## resC (Cytochrome c biogenesis protein ResC), Bacillus subtilis

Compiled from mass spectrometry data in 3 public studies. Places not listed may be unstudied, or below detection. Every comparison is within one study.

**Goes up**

• Bacillus subtilis 168 cells grown in LB; transition phase vs late exponential phase, wild type: quantified only in WT transition (n=4)
• pellicle biofilm of Bacillus subtilis NCIB 3610; 32 h vs 8 h of biofilm growth: 2× (n=3)

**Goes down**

• Bacillus subtilis PY79 wild-type cells; 3% ethanol (60 min) vs untreated: quantified only in WT untreated (n=3)
• Bacillus subtilis PY79 cells with clean deletion of rsbRA-rsbS and all other stressosome components; 3% ethanol (60 min) vs untreated, in stressosome deletion strain: quantified only in Deletion untreated (n=3)